== rps15a Small ribosomal subunit protein uS8 in Danio rerio [Q6Q420] ==

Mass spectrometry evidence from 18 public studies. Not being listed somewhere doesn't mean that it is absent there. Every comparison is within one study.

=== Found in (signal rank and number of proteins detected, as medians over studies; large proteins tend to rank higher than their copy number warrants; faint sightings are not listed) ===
  PAC2 cells  #140 of 6400 (1 study)
  embryo  #180 of 3800 (3 studies, 180 to 980)
  gut  #67 of 480 (1 study)
  gastrointestinal tract  #140 of 1700 (1 study)
  larval trunk  #260 of 5700 (1 study)
  liver  #220 of 3000 (2 studies, 54 to 390)
  endothelial cells  #230 of 2000 (1 study)
  larva  #230 of 1300 (3 studies, 110 to 250)
  atrium  #660 of 5300 (1 study)
  brain  #280 of 800 (1 study)
  ventricle  #730 of 5000 (1 study)
  sperm  #1100 of 4700 (1 study)
  heart  #640 of 1200 (1 study)
  testis  #670 of 1100 (1 study)

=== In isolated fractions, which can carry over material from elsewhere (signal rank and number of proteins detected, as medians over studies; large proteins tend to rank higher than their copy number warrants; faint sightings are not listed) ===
  lens, cortex  #100 of 1600 (1 study)
  lens, nucleus  #140 of 1500 (1 study)